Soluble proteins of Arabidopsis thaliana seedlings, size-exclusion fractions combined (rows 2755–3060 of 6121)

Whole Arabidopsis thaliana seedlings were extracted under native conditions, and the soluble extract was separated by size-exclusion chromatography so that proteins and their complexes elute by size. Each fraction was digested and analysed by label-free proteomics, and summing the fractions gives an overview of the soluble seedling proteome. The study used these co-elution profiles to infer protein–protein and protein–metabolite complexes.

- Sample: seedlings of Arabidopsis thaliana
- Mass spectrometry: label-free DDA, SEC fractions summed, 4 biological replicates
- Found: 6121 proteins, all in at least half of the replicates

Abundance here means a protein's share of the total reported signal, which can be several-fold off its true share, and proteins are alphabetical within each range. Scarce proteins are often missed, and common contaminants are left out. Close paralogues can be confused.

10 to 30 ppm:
gene_or_accession	description
4CL2	4-coumarate--CoA ligase 2
AAK6	Adenylate kinase isoenzyme 6 homolog
AAP19-1/AAP19-2	AP-1 complex subunit sigma-1
ACX1.2	Putative peroxisomal acyl-coenzyme A oxidase 1.2
ADF8	Actin-depolymerizing factor 8
AHP5	Histidine-containing phosphotransfer protein 5
AIR9	187-kDa microtubule-associated protein AIR9
ANN4	Annexin D4
AP17	AP-2 complex subunit sigma
APR1	5'-adenylylsulfate reductase 1, chloroplastic
ARF3	ADP-ribosylation factor 3
ARP7	Actin-related protein 7
At1g06620	1-aminocyclopropane-1-carboxylate oxidase homolog 1
At1g07990	SIT4 phosphatase-associated family protein
At1g12200	Flavin-containing monooxygenase FMO GS-OX-like 2
AT1G14940	Polyketide cyclase/dehydrase and lipid transport superfamily protein
AT1G17210.1	IAP-like protein 1
At1g20970	FUNCTIONS IN: molecular_function unknown
At1g21400	2-oxoisovalerate dehydrogenase subunit alpha 1, mitochondrial
At1g21770	Acyl-CoA N-acyltransferases (NAT) superfamily protein
At1g22440	Alcohol dehydrogenase-like 2
AT1G25260.1	Ribosomal protein L10 family protein
At1g28660	GDSL esterase/lipase At1g28660
AT1G29040	unknown protein
At1g32160	Protein of unknown function (DUF760)
AT1G35340	ATP-dependent protease La (LON) domain protein
At1g42440	FUNCTIONS IN: molecular_function unknown
At1g48170	unknown protein
At1g60000	RNA-binding (RRM/RBD/RNP motifs) family protein
At1g60080	3-5-exoribonuclease family protein
At1g76060	LYR family of Fe/S cluster biogenesis protein
At1g77122	At1g77122
At1g79260	Peroxynitrite isomerase Rv2717c
At2g03430	Ankyrin repeat family protein
At2g03980	GDSL esterase/lipase At2g03980
At2g21590	Probable glucose-1-phosphate adenylyltransferase large subunit, chloroplastic
At2g27730	Uncharacterized protein At2g27730, mitochondrial
At2g30620	Histone H1.2
At2g32600	hydroxyproline-rich glycoprotein family protein
At2g34160	Uncharacterized protein At2g34160
At2g34930	disease resistance family protein / LRR family protein
AT2G42320	nucleolar protein gar2-related
AT2G45730.1	eukaryotic initiation factor 3 gamma subunit family protein
AT2G47640	Small nuclear ribonucleoprotein family protein
AT2S4	2S seed storage protein 4
At3g02650	Small ribosomal subunit protein mS80 (rPPR6)
At3g04490	unknown protein
At3g04650	FAD/NAD(P)-binding oxidoreductase family protein
At3g04820	Pseudouridine synthase family protein
AT3G05000.1	Transport protein particle (TRAPP) component
At3g05190	Branched-chain-amino-acid aminotransferase-like protein 1
At3g05600	alpha/beta-Hydrolases superfamily protein
AT3G06770	Pectin lyase-like superfamily protein
At3g07170	Sterile alpha motif (SAM) domain-containing protein
AT3G07750.2	3-5-exoribonuclease family protein
At3g10405	unknown protein
At3g15590	Pentatricopeptide repeat-containing protein At3g15590, mitochondrial
At3g18940	clast3-related
At3g20800	Cell differentiation, Rcd1-like protein
AT3G23640.2	heteroglycan glucosidase 1
AT3G25150	Nuclear transport factor 2 (NTF2) family protein with RNA binding (RRM-RBD-RNP motifs) domain
At3g25545	unknown protein
At3g27180	S-adenosyl-L-methionine-dependent methyltransferases superfamily protein
At3g47000	Glycosyl hydrolase family protein
At3g49140	Uncharacterized protein At3g49140
At3g56120	tRNA (guanine(37)-N(1))-methyltransferase 1
AT3G61490	Pectin lyase-like superfamily protein
At4g02860	Phenazine biosynthesis PhzC/PhzF protein
AT4G04320	malonyl-CoA decarboxylase family protein
AT4G12290.1	Copper amine oxidase family protein
AT4G17720.1	RNA-binding (RRM/RBD/RNP motifs) family protein
At4g20830	Berberine bridge enzyme-like 19
At4g26370	antitermination NusB domain-containing protein
AT4G26860	Predicted pyridoxal phosphate-dependent enzyme, YBL036C type
AT4G29260.1	HAD superfamily, subfamily IIIB acid phosphatase
At4g33500	Probable protein phosphatase 2C 62
AT4G37190	LOCATED IN: cytosol, plasma membrane
At4g38550	Arabidopsis phospholipase-like protein (PEARLI 4) family
AT4G39860	unknown protein
AT5G02710.1	unknown protein
At5g03905	Iron-sulfur assembly protein IscA-like 2, mitochondrial
At5g07030	Eukaryotic aspartyl protease family protein
At5g07830	Heparanase-like protein 1
At5g07870	HXXXD-type acyl-transferase family protein
AT5G18230	transcription regulator NOT2/NOT3/NOT5 family protein
At5g19230	Uncharacterized GPI-anchored protein At5g19230
At5g24840	tRNA (guanine-N(7)-)-methyltransferase
AT5G27970	ARM repeat superfamily protein
At5g42100	Glucan endo-1,3-beta-glucosidase 10
At5g42250	Alcohol dehydrogenase-like 7
AT5G43400.1	Uncharacterised conserved protein UCP015417, vWA
At5g44410	Berberine bridge enzyme-like 27
At5g49930	zinc knuckle (CCHC-type) family protein
AT5G52210.2	GTP-binding protein 1
At5g55860	WEB family protein At5g55860
AT5G57700	BNR/Asp-box repeat family protein
At5g57950	26S proteasome regulatory subunit, putative
AT5G58200	Calcineurin-like metallo-phosphoesterase superfamily protein
At5g67130	PI-PLC X domain-containing protein At5g67130
At5g67220	FMN-linked oxidoreductases superfamily protein
ATAB2	Protein TAB2 homolog, chloroplastic
ATO	Splicing factor SF3a60 homolog
atpE	ATP synthase epsilon chain, chloroplastic
BAG4	BAG family molecular chaperone regulator 4
BAHD1	BAHD acyltransferase At5g47980
BAM2	Beta-amylase 2, chloroplastic
BGAL8	Beta-galactosidase 8
BPG2	GTP-binding protein BRASSINAZOLE INSENSITIVE PALE GREEN 2, chloroplastic
BRR2C	DExH-box ATP-dependent RNA helicase DExH14
BXL1	Beta-D-xylosidase 1
BXL3	Beta-D-xylosidase 3
CCR4-1	Carbon catabolite repressor protein 4 homolog 1
CCS	Copper chaperone for superoxide dismutase, chloroplastic/cytosolic
CEP2	KDEL-tailed cysteine endopeptidase CEP2
CID10	Polyadenylate-binding protein-interacting protein 10
CID4	Polyadenylate-binding protein-interacting protein 4
CITRX	Thioredoxin-like protein CITRX, chloroplastic
CLPB4	Chaperone protein ClpB4, mitochondrial
COG3	Conserved oligomeric Golgi complex subunit 3
COG8	Conserved oligomeric Golgi complex subunit 8
COI1	Coronatine-insensitive protein 1
COX6B-1	Cytochrome c oxidase subunit 6b-1
CP12-2	Calvin cycle protein CP12-2, chloroplastic
CPK9	Calcium-dependent protein kinase 9
CPL3	RNA polymerase II C-terminal domain phosphatase-like 3
CRK29	Cysteine-rich receptor-like protein kinase 29
CRY1	Cryptochrome-1
CS26	S-sulfo-L-cysteine synthase (O-acetyl-L-serine-dependent), chloroplastic
CUTA	Protein CutA, chloroplastic
CXE2	Probable carboxylesterase 2
CYP74A	Allene oxide synthase, chloroplastic
CYTB5-D	Cytochrome B5 isoform D
DIN4	2-oxoisovalerate dehydrogenase subunit beta 2, mitochondrial
DRT101	Phosphoacetylglucosamine mutase
EIF4E1	Eukaryotic translation initiation factor 4E-1
ELP2	Elongator complex protein 2
EMB1187	Probable ethanolamine kinase
EMB2731	ER membrane protein complex subunit 8/9 homolog
EMB2750	Pentatricopeptide repeat-containing protein At3g06430, chloroplastic
ENODL14	Early nodulin-like protein 14
ENODL17	Early nodulin-like protein 17
ESM1	GDSL esterase/lipase ESM1
ETFB	Electron transfer flavoprotein subunit beta, mitochondrial
FATA2	Oleoyl-acyl carrier protein thioesterase 2, chloroplastic
FHIT	Bifunctional bis(5'-adenosyl)-triphosphatase/adenylylsulfatase FHIT
FTA	Protein farnesyltransferase/geranylgeranyltransferase type-1 subunit alpha
FYPP1	Phytochrome-associated serine/threonine-protein phosphatase 1
GEBPL	GLABROUS1 enhancer-binding protein-like
GEK1	D-aminoacyl-tRNA deacylase
GEM	GLABRA2 expression modulator
GGH1	Gamma-glutamyl hydrolase 1
GLO5	Glycolate oxidase 3
GPX1	Phospholipid hydroperoxide glutathione peroxidase 1, chloroplastic
GSTF12	Glutathione S-transferase F12
GSTU18	Glutathione S-transferase U18
GSTU8	Glutathione S-transferase U8
HCF173	Protein HIGH CHLOROPHYLL FLUORESCENCE PHENOTYPE 173, chloroplastic
HIT4	Protein HEAT INTOLERANT 4
HSP23.5	23.5 kDa heat shock protein, mitochondrial
IF3-4	Translation initiation factor IF3-4, chloroplastic
IPK2a	Inositol polyphosphate multikinase alpha
ISCA	Iron-sulfur assembly protein IscA, chloroplastic
JAL10	Jacalin-related lectin 10
JAL4	Jacalin-related lectin 4
JMJ21	Lysine-specific demethylase JMJ21
KELP	RNA polymerase II transcriptional coactivator KELP
KEU	SNARE-interacting protein KEULE
KIN14B	Kinesin-like protein KIN-14B
KLCR1	Protein KINESIN LIGHT CHAIN-RELATED 1
KNAT4	Homeobox protein knotted-1-like 4
KTI1	Kunitz trypsin inhibitor 1
KTI12	Protein KTI12 homolog
KU80	ATP-dependent DNA helicase 2 subunit KU80
LCD	L-cysteine desulfhydrase
LCMT1	Leucine carboxyl methyltransferase 1 homolog
LIP2P	Octanoyltransferase LIP2p, chloroplastic
LRR1	Leucine-rich repeat protein 1
LTL1	GDSL esterase/lipase LTL1
LTP1	Non-specific lipid-transfer protein 1
MAG5	Protein transport protein SEC16A homolog
Mge1	GrpE protein homolog 1, mitochondrial
MOS11	Protein MODIFIER OF SNC1 11
MSD2	Superoxide dismutase [Mn] 2, mitochondrial
NAA25	N-terminal acetyltransferase B complex auxiliary subunit NAA25
NADK2	NAD kinase 2, chloroplastic
NAPRT1	Nicotinate phosphoribosyltransferase 1
NCBP	Eukaryotic translation initiation factor NCBP
ndhH	NAD(P)H-quinone oxidoreductase subunit H, chloroplastic
NIT2	Nitrilase 2
NOP2A	25S rRNA (cytosine-C(5))-methyltransferase NOP2A
NRPB5A	DNA-directed RNA polymerases II and IV subunit 5A
NTAQ1	Protein N-terminal glutamine amidohydrolase
NUDT11	Nudix hydrolase 11
NUDT15	Nudix hydrolase 15, mitochondrial
P58IPK	DnaJ protein P58IPK homolog
PCMP-H66	Pentatricopeptide repeat-containing protein At2g15690, mitochondrial
PDE338	Protein PIGMENT DEFECTIVE 338, chloroplastic
PEX5	Peroxisome biogenesis protein 5
PLAT2	PLAT domain-containing protein 2
PPD5	PsbP domain-containing protein 5, chloroplastic
PPD6	PsbP domain-containing protein 6, chloroplastic
PPOX2	Pyridoxine/pyridoxamine 5'-phosphate oxidase 2
PRIN2	Protein PLASTID REDOX INSENSITIVE 2, chloroplastic
PRORP1	Proteinaceous RNase P 1, chloroplastic/mitochondrial
PSAD2/psaD1	Photosystem I reaction center subunit II-2, chloroplastic
PSB28	Photosystem II reaction center PSB28 protein, chloroplastic
PU1	Pullulanase 1, chloroplastic
PUX10	Plant UBX domain-containing protein 10
RABA1B	Ras-related protein RABA1b
RABD1	Ras-related protein RABD1
RABD2A	Ras-related protein RABD2a
RAD23A	Probable ubiquitin receptor RAD23a
RANGAP2	RAN GTPase-activating protein 2
RGTB1	Geranylgeranyl transferase type-2 subunit beta 1
RH26	DEAD-box ATP-dependent RNA helicase 26
RH37	DEAD-box ATP-dependent RNA helicase 37
RH53	DEAD-box ATP-dependent RNA helicase 53, mitochondrial
RMD5	Protein RMD5 homolog
RNS1	Ribonuclease 1
RNS2	Ribonuclease 2
RPL19B	Large ribosomal subunit protein eL19z
RPL24A	Large ribosomal subunit protein eL24z
RPL34C	Large ribosomal subunit protein eL34x
RPL7D	Large ribosomal subunit protein uL30w
RPS10A	Small ribosomal subunit protein eS10z
RPS15AD	Small ribosomal subunit protein uS8x
RPS26A	Small ribosomal subunit protein eS26y
RPS31	Small ribosomal subunit protein bTHXc
RPS9C	Small ribosomal subunit protein uS4y
RPT6B	26S proteasome regulatory subunit 8 homolog B
SARD4	Protein SAR DEFICIENT 4
SBT1.8	Subtilisin-like protease SBT1.8
SCP2	Sterol carrier protein 2
SCPL8	Serine carboxypeptidase-like 8
SDH2-1	Succinate dehydrogenase [ubiquinone] iron-sulfur subunit 1, mitochondrial
SIRB	Sirohydrochlorin ferrochelatase, chloroplastic
SKP1B	SKP1-like protein 1B
SPI	Protein SPIRRIG
SRF6	Protein STRUBBELIG-RECEPTOR FAMILY 6
SS3	Starch synthase 3, chloroplastic/amyloplastic
TENA_E	Bifunctional TENA-E protein
TH1	Thiamine biosynthetic bifunctional enzyme TH1, chloroplastic
TKPR2	Tetraketide alpha-pyrone reductase 2
TOL2	TOM1-like protein 2
TPS9	Probable alpha,alpha-trehalose-phosphate synthase [UDP-forming] 9
TRZ3	tRNase Z TRZ3, mitochondrial
TSO2	Ribonucleoside-diphosphate reductase small chain C
TUBG2	Tubulin gamma-2 chain
UBA2A	UBP1-associated protein 2A
UBC4	Ubiquitin-conjugating enzyme E2 4
UCR1-1/UCR1-2	Cytochrome b-c1 complex subunit Rieske-1, mitochondrial
UGT71C3	UDP-glycosyltransferase 71C3
UGT73C5	UDP-glycosyltransferase 73C5
UGT75B1	UDP-glycosyltransferase 75B1
UGT84A3	UDP-glycosyltransferase 84A3
VCL1	Protein VACUOLELESS1
VCR	Varicose-related protein
VHA-d1	V-type proton ATPase subunit d1
VHA-E3	V-type proton ATPase subunit E3
VHA-G2	V-type proton ATPase subunit G2
VPS11	Vacuolar protein-sorting-associated protein 11 homolog
VPS18	Vacuolar sorting protein 18
VPS36	Vacuolar protein sorting-associated protein 36
WHY2	Single-stranded DNA-binding protein WHY2, mitochondrial
XTH4	Xyloglucan endotransglucosylase/hydrolase protein 4
Y14	RNA-binding protein Y14

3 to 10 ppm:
id	description
AT1G04130.1	Tetratricopeptide repeat (TPR)-like superfamily protein
AT1G14130.1	2-oxoglutarate (2OG) and Fe(II)-dependent oxygenase superfamily protein
At1g16870	mitochondrial 28S ribosomal protein S29-related
AT1G22660	Polynucleotide adenylyltransferase family protein
At1g28580	GDSL esterase/lipase At1g28580
At1g28670	GDSL esterase/lipase At1g28670
At1g36730	Probable eukaryotic translation initiation factor 5-1
AT2G34560	P-loop containing nucleoside triphosphate hydrolases superfamily protein
At2g37400	Tetratricopeptide repeat (TPR)-like superfamily protein
At3g52610	unknown protein
AT3G62290	ADP-ribosylation factor A1E
AT4G21660	proline-rich spliceosome-associated (PSP) family protein
At5g58030	Transport protein particle (TRAPP) component
At5g58410	E3 ubiquitin-protein ligase listerin
CHR11	ISWI chromatin-remodeling complex ATPase CHR11
DRP3B	Dynamin-related protein 3B
F6'H1	Feruloyl CoA ortho-hydroxylase 1
FIB2	rRNA 2'-O-methyltransferase fibrillarin 2
GET3D	ATPase GET3D, chloroplastic
LIP5	Protein HOMOLOG OF MAMMALIAN LYST-INTERACTING PROTEIN 5
NLP2	Deaminated glutathione amidase, chloroplastic/cytosolic
P5CSA	Delta-1-pyrroline-5-carboxylate synthase A
PCO3	Plant cysteine oxidase 3
PDS5A	Sister chromatid cohesion protein PDS5 homolog A
PHYB	Phytochrome B
PMEI7	Pectinesterase inhibitor 7
PRN2	Pirin-like protein 2
RABA4A	Ras-related protein RABA4a
RAF24	RAF-like serine/threonine-protein kinase 24
RAP	RAP domain-containing protein, chloroplastic
RBL	Protein REBELOTE
rpl36	Large ribosomal subunit protein bL36c
SEC15B	Exocyst complex component SEC15B
TAP46	PP2A regulatory subunit TAP46
TIM44-2	Mitochondrial import inner membrane translocase subunit TIM44-2
UGT71C1	Flavonol 3-O-glucosyltransferase UGT71C1
UGT76C2	UDP-glycosyltransferase 76C2
UGT76C5	UDP-glycosyltransferase 76C5
WDR26	WD repeat-containing protein 26 homolog
XI-K	Myosin-17